== Actinin alpha 4 (ACTN4), Chlorocebus sabaeus [A0A0D9QVJ0] ==

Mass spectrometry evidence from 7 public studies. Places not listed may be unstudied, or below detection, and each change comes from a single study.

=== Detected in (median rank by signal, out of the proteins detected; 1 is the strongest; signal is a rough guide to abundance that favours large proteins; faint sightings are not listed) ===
  Vero E6 cells (Chlorocebus sabaeus with Severe acute respiratory syndrome coronavirus 2) | #62 of 2900 (6 studies, 43 to 510)
  COS-7 cells | #100 of 7900 (1 study)
  Vero E6 cells | #260 of 5100 (2 studies, 61 to 470)